Sus scrofa HMOX1 Heme oxygenase 1

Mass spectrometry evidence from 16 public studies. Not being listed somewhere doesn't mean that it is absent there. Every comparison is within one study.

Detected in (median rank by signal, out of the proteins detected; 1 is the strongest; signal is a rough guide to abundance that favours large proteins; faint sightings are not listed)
muscle satellite cells [rank 95 of 2700 (1 study)]
lung [rank 650 of 4600 (1 study)]
airway leukocytes [rank 520 of 2400 (1 study)]
lung lower lobe [rank 740 of 3200 (1 study)]
granulosa cells [rank 940 of 3700 (2 studies, 230 to 1700)]
liver [rank 960 of 3700 (2 studies, 690 to 1200)]
proximal colon [rank 990 of 3500 (1 study)]
lung upper lobe [rank 940 of 2900 (1 study)]
lung [rank 1200 of 4200 (2 studies, 1000 to 1300)]
anterior pituitary cells [rank 1900 of 6400 (1 study)]
distal colon [rank 1600 of 3200 (1 study)]
kidney [rank 1800 of 3300 (1 study)]
duodenum [rank 1900 of 3500 (1 study)]
cecum [rank 2100 of 3500 (1 study)]
peripheral blood mononuclear cells [rank 1900 of 2800 (1 study)]
pancreatic ductal organoids [rank 3400 of 8300 (1 study)]
endometrium [rank 3200 of 5100 (1 study)]
pancreas [rank 4000 of 6000 (1 study)]

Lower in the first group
differentiated vs proliferating, DMD — satellite cells isolated from skeletal muscle of 3-day-old pigs and expanded in culture — 3.6× (n=4)